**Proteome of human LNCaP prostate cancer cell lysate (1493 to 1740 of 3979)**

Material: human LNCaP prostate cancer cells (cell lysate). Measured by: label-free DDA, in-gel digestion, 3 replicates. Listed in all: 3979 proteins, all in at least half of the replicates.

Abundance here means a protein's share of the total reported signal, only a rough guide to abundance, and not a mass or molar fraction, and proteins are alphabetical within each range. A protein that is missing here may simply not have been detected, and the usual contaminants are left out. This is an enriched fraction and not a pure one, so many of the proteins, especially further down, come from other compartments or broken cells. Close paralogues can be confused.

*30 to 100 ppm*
  AAAS
  AARSD1
  ABHD14B
  ACADS
  ACOT13
  ACOT9
  ACSS2
  ACTL6A
  ADNP
  ADSS2
  AKR7A2
  ALG1
  APOD
  APOO
  AQR
  AR
  ARL1
  ATP5PD
  ATP6AP1
  ATP6AP2
  ATP6V1H
  BCAM
  BCAT2
  BCCIP
  BYSL
  CAPNS1
  CARS2
  CCS
  CDH1
  CDS2
  CFB
  CHCHD3
  CHST14
  CLIP1
  CLPP
  CMAS
  COG3
  COG4
  COPS3
  COPS8
  COQ8A
  CORO1C
  CPSF2
  CPSF3
  CPSF6
  CPSF7
  CSNK2A2
  CSTF1
  CTBP2
  CTSZ
  CYP51A1
  DAZAP1
  DBN1
  DCAF11
  DCTN2
  DDRGK1
  DDX20
  DDX39B
  DDX47
  DEGS1
  DHPS
  DIP2C
  DNPEP
  DPP9
  DRG1
  DRG2
  DSG2
  EDC3
  EEF1E1
  EIF2B1
  EIF2B4
  ELAC2
  ELOB
  ENOPH1
  EPS8L2
  ESYT2
  FAF1
  FAM91A1
  FOXK1
  FTSJ3
  FYCO1
  GCC2
  GEMIN4
  GFM2
  GLG1
  GMDS
  GNL2
  GSTA1
  HECTD3
  HEXA
  HMGB3
  HMGCS1
  HNRNPDL
  HS3ST1
  HS6ST1
  IDH3B
  IDI1
  IGF2BP3
  ILVBL
  ISOC1
  ISOC2
  ITPR1
  KDELR2
  KEAP1
  KPNA3
  LAS1L
  LPCAT1
  LPP
  LRPAP1
  LUC7L2
  LUC7L3
  MACROD1
  MAN2B1
  MAP1S
  MAP2
  MAPK14
  MAPK3
  MAVS
  MBLAC2
  MCTS1
  MESD
  MOV10
  MRPL28
  MRPL38
  MRPL4
  MRPS23
  MRPS34
  MT-ND5
  MTHFD2
  NARS2
  NCDN
  NCOA5
  NDRG3
  NEDD8
  NELFA
  NFS1
  NHLRC2
  NIPBL
  NLRP2
  NME3
  NSDHL
  NTPCR
  NUP153
  NUP188
  NXF1
  OPLAH
  OXA1L
  OXSR1
  PABPN1
  PAF1
  PAFAH1B2
  PAIP1
  PAK4
  PALS2
  PCYOX1L
  PGLS
  PITPNA
  PKN1
  PMM2
  POLD1
  POLR1A
  PPCS
  PPID
  PPIF
  PPP2R5D
  PPP4C
  PRPF4
  PSMD10
  PUS7
  PWP1
  QTRT1
  RAB21
  RAB3GAP1
  RBM10
  RFC1
  RFC2
  RFC5
  RMDN1
  RNH1
  RPAP3
  RRM2
  S100A8
  S100A9
  SAE1
  SAMHD1
  SAMM50
  SBNO1
  SCAMP1
  SDF4
  SDSL
  SERBP1
  SF3A3
  SH3GLB2
  SKIC3
  SKIC8
  SKP1
  SLC44A1
  SMARCC2
  SMS
  SMU1
  SNRNP40
  SNX5
  SOD2
  SPATA20
  SPCS1
  SPCS3
  SPTLC1
  SRP14
  STAU1
  STRN3
  SUN2
  SYPL1
  TAP2
  TBL2
  TEX10
  TFB2M
  THBS1
  THNSL1
  THOC1
  TIPRL
  TM7SF2
  TMPRSS2
  TMX1
  TOMM34
  TOMM40
  TRA2B
  TRIP12
  TRMT1
  TSFM
  TUBGCP2
  UBE2I
  UBQLN2
  UCHL3
  USP39
  VAPA
  VMP1
  VPS16
  VPS53
  WDR11
  WDR18
  WDR3
  WDR36
  WDR6
  WNK1
  YARS2
  YIPF6
  ZNF207
  ZNFX1